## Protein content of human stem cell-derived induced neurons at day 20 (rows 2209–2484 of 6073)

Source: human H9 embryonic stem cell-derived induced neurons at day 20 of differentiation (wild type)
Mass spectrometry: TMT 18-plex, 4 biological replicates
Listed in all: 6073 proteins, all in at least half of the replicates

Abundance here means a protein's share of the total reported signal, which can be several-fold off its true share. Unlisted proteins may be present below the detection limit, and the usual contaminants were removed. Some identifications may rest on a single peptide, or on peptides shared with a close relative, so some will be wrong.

EFNB2 – Ephrin-B2 [P52799] — 100 ppm
RGS12 – Regulator of G-protein signaling 12 [O14924] — 100 ppm
MAST2 – Microtubule-associated serine/threonine-protein kinase 2 [Q6P0Q8] — 100 ppm
SENP3 – Sentrin-specific protease 3 [Q9H4L4] — 100 ppm
CAMSAP3 – Calmodulin-regulated spectrin-associated protein 3 [Q9P1Y5] — 99 ppm
PDE12 – 2',5'-phosphodiesterase 12 [Q6L8Q7] — 99 ppm
GUK1 – Guanylate kinase [Q16774] — 99 ppm
AGFG1 – Arf-GAP domain and FG repeat-containing protein 1 [P52594] — 99 ppm
ODR4 – Protein odr-4 homolog [Q5SWX8] — 99 ppm
HLCS – Biotin--protein ligase [P50747] — 99 ppm
EPN2 – Epsin-2 [O95208] — 99 ppm
FAM3C – Protein FAM3C [Q92520] — 99 ppm
MAD1L1 – Mitotic spindle assembly checkpoint protein MAD1 [Q9Y6D9] — 99 ppm
TXNDC9 – Thioredoxin domain-containing protein 9 [O14530] — 99 ppm
PDE4B – 3',5'-cyclic-AMP phosphodiesterase 4B [Q07343] — 99 ppm
PCLO – Protein piccolo [Q9Y6V0] — 99 ppm
ZFYVE1 – Zinc finger FYVE domain-containing protein 1 [Q9HBF4] — 98 ppm
HNRNPH3 – Heterogeneous nuclear ribonucleoprotein H3 [P31942] — 98 ppm
MAGED2 – Melanoma-associated antigen D2 [Q9UNF1] — 98 ppm
TBC1D15 – TBC1 domain family member 15 [Q8TC07] — 98 ppm
FAHD1 – Oxaloacetate tautomerase FAHD1, mitochondrial [Q6P587] — 98 ppm
TRNT1 – CCA tRNA nucleotidyltransferase 1, mitochondrial [Q96Q11] — 98 ppm
ZCCHC3 – Zinc finger CCHC domain-containing protein 3 [Q9NUD5] — 98 ppm
PCBP1 – Poly(rC)-binding protein 1 [Q15365] — 98 ppm
UBP1 – Upstream-binding protein 1 [Q9NZI7] — 98 ppm
TBCD – Tubulin-specific chaperone D [Q9BTW9] — 98 ppm
GYG1 – Glycogenin-1 [P46976] — 98 ppm
APLP2 – Amyloid beta precursor like protein 2 [Q06481] — 98 ppm
RBM28 – RNA-binding protein 28 [Q9NW13] — 98 ppm
MEX3A – RNA-binding protein MEX3A [A1L020] — 98 ppm
PDZD11 – PDZ domain-containing protein 11 [Q5EBL8] — 98 ppm
ADAM10 – Disintegrin and metalloproteinase domain-containing protein 10 [O14672] — 98 ppm
SCAF1 – Splicing factor, arginine/serine-rich 19 [Q9H7N4] — 98 ppm
TGFBRAP1 – Transforming growth factor-beta receptor-associated protein 1 [Q8WUH2] — 97 ppm
ZMYM2 – Zinc finger MYM-type protein 2 [Q9UBW7] — 97 ppm
AP2S1 – AP-2 complex subunit sigma [P53680] — 97 ppm
NFRKB – Nuclear factor related to kappa-B-binding protein [Q6P4R8] — 97 ppm
PHF2 – Lysine-specific demethylase PHF2 [O75151] — 97 ppm
MMS22L – Protein MMS22-like [Q6ZRQ5] — 97 ppm
GNL1 – Guanine nucleotide-binding protein-like 1 [P36915] — 97 ppm
STX4 – Syntaxin-4 [Q12846] — 97 ppm
NHP2 – H/ACA ribonucleoprotein complex subunit 2 [Q9NX24] — 97 ppm
CROCC – Rootletin [Q5TZA2] — 97 ppm
RBBP6 – E3 ubiquitin-protein ligase RBBP6 [Q7Z6E9] — 97 ppm
ZNF346 – Zinc finger protein 346 [Q9UL40] — 97 ppm
GLRX3 – Glutaredoxin-3 [O76003] — 97 ppm
ABCF2 – ATP-binding cassette sub-family F member 2 [Q9UG63] — 97 ppm
SRM – Spermidine synthase [P19623] — 97 ppm
RAB23 – Ras-related protein Rab-23 [Q9ULC3] — 97 ppm
ERLEC1 – Endoplasmic reticulum lectin 1 [Q96DZ1] — 97 ppm
SRP9 – Signal recognition particle 9 kDa protein [P49458] — 97 ppm
GTPBP1 – GTP-binding protein 1 [O00178] — 97 ppm
BOP1 – Ribosome biogenesis protein BOP1 [Q14137] — 96 ppm
NOSIP – Nitric oxide synthase-interacting protein [Q9Y314] — 96 ppm
CNTFR – Ciliary neurotrophic factor receptor subunit alpha [P26992] — 96 ppm
PCCB – Propionyl-CoA carboxylase beta chain, mitochondrial [P05166] — 96 ppm
FBXO7 – F-box only protein 7 [Q9Y3I1] — 96 ppm
NUDT4 – Diphosphoinositol polyphosphate phosphohydrolase 2 [Q9NZJ9] — 96 ppm
PLEKHA6 – Pleckstrin homology domain-containing family A member 6 [Q9Y2H5] — 96 ppm
NCOR1 – Nuclear receptor corepressor 1 [O75376] — 96 ppm
DPP9 – Dipeptidyl peptidase 9 [Q86TI2] — 96 ppm
MCMBP – Mini-chromosome maintenance complex-binding protein [Q9BTE3] — 96 ppm
FECH – Ferrochelatase, mitochondrial [P22830] — 96 ppm
ONECUT2 – One cut domain family member 2 [O95948] — 96 ppm
FARSA – Phenylalanine--tRNA ligase alpha subunit [Q9Y285] — 96 ppm
STK38L – Serine/threonine-protein kinase 38-like [Q9Y2H1] — 95 ppm
MBOAT7 – Membrane-bound acylglycerophosphatidylinositol O-acyltransferase MBOAT7 [Q96N66] — 95 ppm
CNOT4 – CCR4-NOT transcription complex subunit 4 [O95628] — 95 ppm
WDR48 – WD repeat-containing protein 48 [Q8TAF3] — 95 ppm
ZNF687 – Zinc finger protein 687 [Q8N1G0] — 95 ppm
EIF3H – Eukaryotic translation initiation factor 3 subunit H [O15372] — 95 ppm
SNF8 – Vacuolar-sorting protein SNF8 [Q96H20] — 95 ppm
AGK – Acylglycerol kinase, mitochondrial [Q53H12] — 95 ppm
PPIE – Peptidyl-prolyl cis-trans isomerase E [Q9UNP9] — 95 ppm
AIMP2 – Aminoacyl tRNA synthase complex-interacting multifunctional protein 2 [Q13155] — 95 ppm
STIM1 – Stromal interaction molecule 1 [Q13586] — 95 ppm
SDCBP – Syntenin-1 [O00560] — 95 ppm
CAPN1 – Calpain-1 catalytic subunit [P07384] — 95 ppm
H2BC26 – Histone H2B type 3-B [Q8N257] — 95 ppm
ATP6V0A1 – V-type proton ATPase 116 kDa subunit a 1 [Q93050] — 95 ppm
SRC – Proto-oncogene tyrosine-protein kinase Src [P12931] — 95 ppm
VPS50 – Syndetin [Q96JG6] — 95 ppm
PLA2G15 – Lysosomal phospholipase A and acyltransferase [Q8NCC3] — 95 ppm
AP4E1 – AP-4 complex subunit epsilon-1 [Q9UPM8] — 95 ppm
DTYMK – Thymidylate kinase [P23919] — 95 ppm
ACAA2 – 3-ketoacyl-CoA thiolase, mitochondrial [P42765] — 94 ppm
TNIK – TRAF2 and NCK-interacting protein kinase [Q9UKE5] — 94 ppm
TXN – Thioredoxin [P10599] — 94 ppm
NDUFB6 – NADH dehydrogenase [ubiquinone] 1 beta subcomplex subunit 6 [O95139] — 94 ppm
WBP2 – WW domain-binding protein 2 [Q969T9] — 94 ppm
TENM4 – Teneurin-4 [Q6N022] — 94 ppm
SLC1A4 – Neutral amino acid transporter A [P43007] — 94 ppm
NOTCH1 – Neurogenic locus notch homolog protein 1 [P46531] — 94 ppm
CEP43 – Centrosomal protein 43 [O95684] — 94 ppm
LARP7 – La-related protein 7 [Q4G0J3] — 94 ppm
GNS – N-acetylglucosamine-6-sulfatase [P15586] — 94 ppm
SDSL – Serine dehydratase-like [Q96GA7] — 94 ppm
AP3S1 – AP-3 complex subunit sigma-1 [Q92572] — 94 ppm
RAB33B – Ras-related protein Rab-33B [Q9H082] — 94 ppm
ARPIN – Arpin [Q7Z6K5] — 94 ppm
MPP1 – 55 kDa erythrocyte membrane protein [Q00013] — 94 ppm
CSNK1E – Casein kinase I isoform epsilon [P49674] — 94 ppm
SNAP29 – Synaptosomal-associated protein 29 [O95721] — 94 ppm
DYNC1I1 – Cytoplasmic dynein 1 intermediate chain 1 [O14576] — 94 ppm
NAV2 – Neuron navigator 2 [Q8IVL1] — 94 ppm
RBFOX2 – RNA binding protein fox-1 homolog 2 [O43251] — 94 ppm
DHRS7 – Dehydrogenase/reductase SDR family member 7 [Q9Y394] — 94 ppm
ALDH1L2 – Mitochondrial 10-formyltetrahydrofolate dehydrogenase [Q3SY69] — 94 ppm
CMPK1 – UMP-CMP kinase [P30085] — 94 ppm
BRAP – BRCA1-associated protein [Q7Z569] — 93 ppm
PSMD9 – 26S proteasome non-ATPase regulatory subunit 9 [O00233] — 93 ppm
SCAPER – S phase cyclin A-associated protein in the endoplasmic reticulum [Q9BY12] — 93 ppm
FMN2 – Formin-2 [Q9NZ56] — 93 ppm
ARFGAP1 – ADP-ribosylation factor GTPase-activating protein 1 [Q8N6T3] — 93 ppm
PHF20L1 – PHD finger protein 20-like protein 1 [A8MW92] — 93 ppm
FKBP9 – Peptidyl-prolyl cis-trans isomerase FKBP9 [O95302] — 93 ppm
FAM210A – Protein FAM210A [Q96ND0] — 93 ppm
PRRC1 – Protein PRRC1 [Q96M27] — 93 ppm
SERPINI1 – Neuroserpin [Q99574] — 93 ppm
SLC25A1 – Tricarboxylate transport protein, mitochondrial [P53007] — 93 ppm
TSG101 – Tumor susceptibility gene 101 protein [Q99816] — 93 ppm
SFXN1 – Sideroflexin-1 [Q9H9B4] — 93 ppm
ATCAY – Caytaxin [Q86WG3] — 93 ppm
LACTB – Serine beta-lactamase-like protein LACTB, mitochondrial [P83111] — 93 ppm
MMP15 – Matrix metalloproteinase-15 [P51511] — 93 ppm
SMG6 – Telomerase-binding protein EST1A [Q86US8] — 93 ppm
ARFGEF2 – Brefeldin A-inhibited guanine nucleotide-exchange protein 2 [Q9Y6D5] — 93 ppm
GTF3C4 – General transcription factor 3C polypeptide 4 [Q9UKN8] — 93 ppm
ARHGAP21 – Rho GTPase-activating protein 21 [Q5T5U3] — 93 ppm
WASHC5 – WASH complex subunit 5 [Q12768] — 92 ppm
YY1 – Transcriptional repressor protein YY1 [P25490] — 92 ppm
TAGLN2 – Transgelin-2 [P37802] — 92 ppm
TUBB2B – Tubulin beta-2B chain [Q9BVA1] — 92 ppm
BDH2 – Dehydrogenase/reductase SDR family member 6 [Q9BUT1] — 92 ppm
FLOT2 – Flotillin-2 [Q14254] — 92 ppm
RCOR2 – REST corepressor 2 [Q8IZ40] — 92 ppm
MDC1 – Mediator of DNA damage checkpoint protein 1 [Q14676] — 92 ppm
NBN – Nibrin [O60934] — 92 ppm
MAPK7 – Mitogen-activated protein kinase 7 [Q13164] — 92 ppm
JPT1 – Jupiter microtubule associated homolog 1 [Q9UK76] — 92 ppm
MCM4 – DNA replication licensing factor MCM4 [P33991] — 92 ppm
PQBP1 – Polyglutamine-binding protein 1 [O60828] — 91 ppm
TIMM50 – Mitochondrial import inner membrane translocase subunit TIM50 [Q3ZCQ8] — 91 ppm
ALG5 – Dolichyl-phosphate beta-glucosyltransferase [Q9Y673] — 91 ppm
HSD17B10 – 3-hydroxyacyl-CoA dehydrogenase type-2 [Q99714] — 91 ppm
RSBN1 – Lysine-specific demethylase 9 [Q5VWQ0] — 91 ppm
SPEN – Msx2-interacting protein [Q96T58] — 91 ppm
C11orf54 – Ester hydrolase C11orf54 [Q9H0W9] — 91 ppm
LYPLA1 – Acyl-protein thioesterase 1 [O75608] — 91 ppm
DBI – Acyl-CoA-binding protein [P07108] — 91 ppm
DYNLRB1 – Dynein light chain roadblock-type 1 [Q9NP97] — 91 ppm
MYH11 – Myosin-11 [P35749] — 91 ppm
ACTR1A – Alpha-centractin [P61163] — 91 ppm
UBAC1 – Ubiquitin-associated domain-containing protein 1 [Q9BSL1] — 91 ppm
HSD17B8 – (3R)-3-hydroxyacyl-CoA dehydrogenase [Q92506] — 91 ppm
APRT – Adenine phosphoribosyltransferase [P07741] — 91 ppm
UROD – Uroporphyrinogen decarboxylase [P06132] — 91 ppm
FAF1 – FAS-associated factor 1 [Q9UNN5] — 91 ppm
ZNF318 – Zinc finger protein 318 [Q5VUA4] — 90 ppm
PPP1R12A – Protein phosphatase 1 regulatory subunit 12A [O14974] — 90 ppm
BRCC3 – Lys-63-specific deubiquitinase BRCC36 [P46736] — 90 ppm
MAT2B – Methionine adenosyltransferase 2 subunit beta [Q9NZL9] — 90 ppm
DNAJC6 – Auxilin [O75061] — 90 ppm
CD276 – CD276 antigen [Q5ZPR3] — 90 ppm
NCK1 – SH2/SH3 adapter protein NCK1 [P16333] — 90 ppm
ELAC2 – Zinc phosphodiesterase ELAC protein 2 [Q9BQ52] — 90 ppm
DDX27 – Probable ATP-dependent RNA helicase DDX27 [Q96GQ7] — 90 ppm
CDK5RAP3 – CDK5 regulatory subunit-associated protein 3 [Q96JB5] — 90 ppm
SMG9 – Nonsense-mediated mRNA decay factor SMG9 [Q9H0W8] — 90 ppm
DYRK1A – Dual specificity tyrosine-phosphorylation-regulated kinase 1A [Q13627] — 90 ppm
ADGRG1 – Adhesion G-protein coupled receptor G1 [Q9Y653] — 90 ppm
ZC3H7B – Zinc finger CCCH domain-containing protein 7B [Q9UGR2] — 90 ppm
MTMR2 – Phosphatidylinositol-3,5-bisphosphate 3-phosphatase MTMR2 [Q13614] — 89 ppm
GMDS – GDP-mannose 4,6 dehydratase [O60547] — 89 ppm
NDEL1 – Nuclear distribution protein nudE-like 1 [Q9GZM8] — 89 ppm
CTCF – Transcriptional repressor CTCF [P49711] — 89 ppm
HEATR5B – HEAT repeat-containing protein 5B [Q9P2D3] — 89 ppm
RBMXL1 – RNA binding motif protein, X-linked-like-1 [Q96E39] — 89 ppm
TPX2 – Targeting protein for Xklp2 [Q9ULW0] — 89 ppm
BNIP1 – Vesicle transport protein SEC20 [Q12981] — 89 ppm
NDUFA12 – NADH dehydrogenase [ubiquinone] 1 alpha subcomplex subunit 12 [Q9UI09] — 89 ppm
MLEC – Malectin [Q14165] — 89 ppm
EIF3F – Eukaryotic translation initiation factor 3 subunit F [O00303] — 89 ppm
MRPL9 – Large ribosomal subunit protein bL9m [Q9BYD2] — 89 ppm
BMP1 – Bone morphogenetic protein 1 [P13497] — 89 ppm
CHD1L – Chromodomain-helicase-DNA-binding protein 1-like [Q86WJ1] — 89 ppm
CD99L2 – CD99 antigen-like protein 2 [Q8TCZ2] — 88 ppm
GPC1 – Glypican-1 [P35052] — 88 ppm
PIN4 – Peptidyl-prolyl cis-trans isomerase NIMA-interacting 4 [Q9Y237] — 88 ppm
NEDD8-MDP1 – E9PL57_HUMAN Protein NEDD8-MDP1 [E9PL57] — 88 ppm
TXNRD1 – Thioredoxin reductase 1, cytoplasmic [Q16881] — 88 ppm
PPP2R1B – Serine/threonine-protein phosphatase 2A 65 kDa regulatory subunit A beta isoform [P30154] — 88 ppm
CAMK1D – Calcium/calmodulin-dependent protein kinase type 1D [Q8IU85] — 88 ppm
BLVRB – Flavin reductase (NADPH) [P30043] — 88 ppm
PNPT1 – Polyribonucleotide nucleotidyltransferase 1, mitochondrial [Q8TCS8] — 88 ppm
UBFD1 – Ubiquitin domain-containing protein UBFD1 [O14562] — 88 ppm
EGLN1 – Egl nine homolog 1 [Q9GZT9] — 88 ppm
HERC1 – Probable E3 ubiquitin-protein ligase HERC1 [Q15751] — 88 ppm
OSBPL3 – Oxysterol-binding protein-related protein 3 [Q9H4L5] — 88 ppm
PSME2 – Proteasome activator complex subunit 2 [Q9UL46] — 88 ppm
HEXIM1 – Protein HEXIM1 [O94992] — 88 ppm
CMIP – C-Maf-inducing protein [Q8IY22] — 88 ppm
USP11 – Ubiquitin carboxyl-terminal hydrolase 11 [P51784] — 88 ppm
COPS5 – COP9 signalosome complex subunit 5 [Q92905] — 88 ppm
APPL2 – DCC-interacting protein 13-beta [Q8NEU8] — 88 ppm
GRSF1 – G-rich sequence factor 1 [Q12849] — 88 ppm
BRD7 – Bromodomain-containing protein 7 [Q9NPI1] — 88 ppm
TOM1 – Target of Myb1 membrane trafficking protein [O60784] — 88 ppm
MTCL2 – Microtubule cross-linking factor 2 [O94964] — 88 ppm
FTH1 – Ferritin heavy chain [P02794] — 87 ppm
SMARCD1 – SWI/SNF-related matrix-associated actin-dependent regulator of chromatin subfamily D member 1 [Q96GM5] — 87 ppm
USP4 – Ubiquitin carboxyl-terminal hydrolase 4 [Q13107] — 87 ppm
CTBP1 – C-terminal-binding protein 1 [Q13363] — 87 ppm
DAPK1 – Death-associated protein kinase 1 [P53355] — 87 ppm
WDR45 – WD repeat domain phosphoinositide-interacting protein 4 [Q9Y484] — 87 ppm
SCML2 – Sex comb on midleg-like protein 2 [Q9UQR0] — 87 ppm
CPSF1 – Cleavage and polyadenylation specificity factor subunit 1 [Q10570] — 87 ppm
PYCR2 – Pyrroline-5-carboxylate reductase 2 [Q96C36] — 87 ppm
RAPGEF1 – Rap guanine nucleotide exchange factor 1 [Q13905] — 87 ppm
PAK1 – Serine/threonine-protein kinase PAK 1 [Q13153] — 87 ppm
ASMTL – Probable bifunctional dTTP/UTP pyrophosphatase/methyltransferase protein [O95671] — 87 ppm
RIPOR2 – Rho family-interacting cell polarization regulator 2 [Q9Y4F9] — 87 ppm
SSH2 – Protein phosphatase Slingshot homolog 2 [Q76I76] — 87 ppm
PLPBP – Pyridoxal phosphate homeostasis protein [O94903] — 87 ppm
LRRFIP1 – Leucine-rich repeat flightless-interacting protein 1 [Q32MZ4] — 87 ppm
SAR1A – Small COPII coat GTPase SAR1A [Q9NR31] — 87 ppm
MFGE8 – Lactadherin [Q08431] — 87 ppm
IK – Protein Red [Q13123] — 87 ppm
RPS6KA3 – Ribosomal protein S6 kinase alpha-3 [P51812] — 87 ppm
ACSS2 – Acetyl-coenzyme A synthetase, cytoplasmic [Q9NR19] — 87 ppm
CCDC6 – Coiled-coil domain-containing protein 6 [Q16204] — 87 ppm
LACTB2 – Endoribonuclease LACTB2 [Q53H82] — 87 ppm
MRPL44 – Large ribosomal subunit protein mL44 [Q9H9J2] — 87 ppm
MICOS13 – MICOS complex subunit MIC13 [Q5XKP0] — 86 ppm
OXR1 – Oxidation resistance protein 1 [Q8N573] — 86 ppm
KMT2D – Histone-lysine N-methyltransferase 2D [O14686] — 86 ppm
ABL1 – Tyrosine-protein kinase ABL1 [P00519] — 86 ppm
P2RX3 – P2X purinoceptor 3 [P56373] — 86 ppm
VPS8 – Vacuolar protein sorting-associated protein 8 homolog [Q8N3P4] — 86 ppm
EFHD2 – EF-hand domain-containing protein D2 [Q96C19] — 86 ppm
HDHD2 – Haloacid dehalogenase-like hydrolase domain-containing protein 2 [Q9H0R4] — 86 ppm
NDRG2 – Protein NDRG2 [Q9UN36] — 86 ppm
NCALD – Neurocalcin-delta [P61601] — 86 ppm
CECR2 – Chromatin remodeling regulator CECR2 [Q9BXF3] — 86 ppm
PHF6 – PHD finger protein 6 [Q8IWS0] — 86 ppm
PARD3 – Partitioning defective 3 homolog [Q8TEW0] — 86 ppm
NIPSNAP1 – Protein NipSnap homolog 1 [Q9BPW8] — 86 ppm
CHD2 – Chromodomain-helicase-DNA-binding protein 2 [O14647] — 86 ppm
ACOX1 – Peroxisomal acyl-coenzyme A oxidase 1 [Q15067] — 86 ppm
CHD8 – Chromodomain-helicase-DNA-binding protein 8 [Q9HCK8] — 86 ppm
TSC22D2 – TSC22 domain family protein 2 [O75157] — 86 ppm
CTDP1 – RNA polymerase II subunit A C-terminal domain phosphatase [Q9Y5B0] — 86 ppm
NDUFB5 – NADH dehydrogenase [ubiquinone] 1 beta subcomplex subunit 5, mitochondrial [O43674] — 85 ppm
PPP1R21 – Protein phosphatase 1 regulatory subunit 21 [Q6ZMI0] — 85 ppm
WDR26 – WD repeat-containing protein 26 [Q9H7D7] — 85 ppm
ADARB1 – Double-stranded RNA-specific editase 1 [P78563] — 85 ppm
MRPL20 – Large ribosomal subunit protein bL20m [Q9BYC9] — 85 ppm
MCM2 – DNA replication licensing factor MCM2 [P49736] — 85 ppm
CAST – Calpastatin [P20810] — 85 ppm
B3GAT3 – Galactosylgalactosylxylosylprotein 3-beta-glucuronosyltransferase 3 [O94766] — 85 ppm
RIN2 – Ras and Rab interactor 2 [Q8WYP3] — 85 ppm
ERP29 – Endoplasmic reticulum resident protein 29 [P30040] — 85 ppm
RNF123 – E3 ubiquitin-protein ligase RNF123 [Q5XPI4] — 85 ppm
POGLUT1 – Protein O-glucosyltransferase 1 [Q8NBL1] — 85 ppm
TMEM65 – Transmembrane protein 65 [Q6PI78] — 85 ppm
TCEAL4 – Transcription elongation factor A protein-like 4 [Q96EI5] — 85 ppm
RALA – Ras-related protein Ral-A [P11233] — 85 ppm
EIF2B3 – Translation initiation factor eIF2B subunit gamma [Q9NR50] — 85 ppm
PDK3 – [Pyruvate dehydrogenase (acetyl-transferring)] kinase isozyme 3, mitochondrial [Q15120] — 84 ppm
PPIG – Peptidyl-prolyl cis-trans isomerase G [Q13427] — 84 ppm
MACROD2 – ADP-ribose glycohydrolase MACROD2 [A1Z1Q3] — 84 ppm
EPM2AIP1 – EPM2A-interacting protein 1 [Q7L775] — 84 ppm
ERC2 – ERC protein 2 [O15083] — 84 ppm
CWC22 – Pre-mRNA-splicing factor CWC22 homolog [Q9HCG8] — 84 ppm
SDHB – Succinate dehydrogenase [ubiquinone] iron-sulfur subunit, mitochondrial [P21912] — 84 ppm
NDUFB4 – NADH dehydrogenase [ubiquinone] 1 beta subcomplex subunit 4 [O95168] — 84 ppm